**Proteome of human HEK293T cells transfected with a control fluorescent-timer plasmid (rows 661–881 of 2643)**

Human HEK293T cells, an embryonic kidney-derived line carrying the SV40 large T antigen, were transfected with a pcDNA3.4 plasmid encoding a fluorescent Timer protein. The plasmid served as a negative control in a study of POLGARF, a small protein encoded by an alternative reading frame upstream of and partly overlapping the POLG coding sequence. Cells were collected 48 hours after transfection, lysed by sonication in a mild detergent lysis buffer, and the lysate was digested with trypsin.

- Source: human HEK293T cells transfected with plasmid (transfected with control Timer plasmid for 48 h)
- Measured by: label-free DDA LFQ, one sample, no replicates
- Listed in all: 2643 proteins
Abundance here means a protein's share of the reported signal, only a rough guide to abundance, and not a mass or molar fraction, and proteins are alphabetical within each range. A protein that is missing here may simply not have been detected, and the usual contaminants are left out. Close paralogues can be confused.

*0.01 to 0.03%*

- AASDHPPT
- ABCE1
- ABCF2
- ABHD10
- ACAA2
- ACBD3
- ACOT7
- ADISSP
- AFDN
- AHNAK
- AIMP2
- AK4
- ALDH1B1
- AMOT
- ANXA11
- AP1B1
- AP2B1
- APMAP
- ARF4
- ARMT1
- ASH1L
- ATP1B3
- BCCIP
- BCLAF1
- BLVRB
- BPNT1
- BUB3
- CAPNS1
- CARS1
- CAT
- CCAR1
- CCAR2
- CDC42
- CDK4
- CDKN2A
- CHMP4B
- CKMT1A
- CLIC4
- CLTA
- CLUH
- CMPK1
- CNPY2
- CPSF6
- CRTAP
- CSNK2B
- CTNNB1
- CTSD
- CYB5B
- DBN1
- DBNL
- DCUN1D5
- DNAJA2
- DNAJB1
- DNPH1
- DPP3
- DSG2
- DYNLRB1
- EDC4
- EEA1
- EHD1
- EIF2B3
- EIF3D
- EIF3K
- EIF4E
- EIF5B
- ELAC2
- ELAVL1
- ELP1
- ENSA
- EPB41
- EPB41L3
- EPHX1
- ERO1A
- EWSR1
- FEN1
- FKBP10
- FKBP5
- GABARAPL2
- GAPVD1
- GATD3
- GFPT1
- GLUL
- GMFB
- GRB2
- GRSF1
- GSR
- GSS
- GSTM3
- HADHB
- HDDC2
- HIBCH
- HINT2
- HMOX2
- HNRNPH2
- HNRNPUL2
- HSD17B4
- HSPB1
- IDE
- IDH3B
- IDI1
- IGF2BP3
- IPO9
- ISYNA1
- ITPA
- JPT1
- JPT2
- KCTD12
- KLC1
- KPNA3
- LAMP2
- LMAN1
- LMAN2
- LMNB1
- LONP1
- LRRC40
- MAGED2
- MAP2K1
- MAPK3
- MAPRE2
- MAT2B
- MCMBP
- MTPN
- MYG1
- NAE1
- NARS1
- NCAPH
- NIPSNAP1
- NMT1
- NSF
- NT5DC1
- NUCB2
- OSBP
- OXCT1
- P4HA1
- PAFAH1B1
- PAFAH1B2
- PAK2
- PAPSS1
- PDCD6
- PDHA1
- PDHB
- PMPCB
- PPA2
- PPID
- PPIH
- PPME1
- PPP1CA
- PPP2CA/PPP2CB
- PPP2R2A
- PPP6R3
- PRKAR2A
- PRPF19
- PRPSAP2
- PRRC2C
- PSAP
- PSMA4
- PSMB2
- PSMB3
- PSMD14
- PSMD8
- PSME1
- PTPN11
- RAB10
- RAB1B/RAB1C
- RAB2A
- RAB5C
- RAC1/RAC2
- RBM12
- RBM39
- RPA3
- RPL14
- RPL22
- RPL35
- RPL38
- RPL39P5/RPL39
- RPS15
- SEC23A
- SEC23IP
- SH3GL1
- SLK
- SORD
- SPAG9
- SRP14
- SRSF11
- SRSF3
- STK26
- SUB1
- SUCLG1
- SUCLG2
- SUGT1
- SUPT16H
- TBCE
- TCEA1
- TFRC
- TIMM13
- TMED10
- TMX1
- TOMM34
- TPD52
- TRMT10C
- TRMT112
- TUBB4A
- TUBB6
- TUBB8
- TXNL1
- UBA3
- UBE2I
- UBE2K
- UBE2O
- UBE2T
- UCHL5
- UGGT1
- USP10
- USP14
- VAMP3
- VPS29
- VPS4A
- WDR12
- WDR77
- XPNPEP1
- XPOT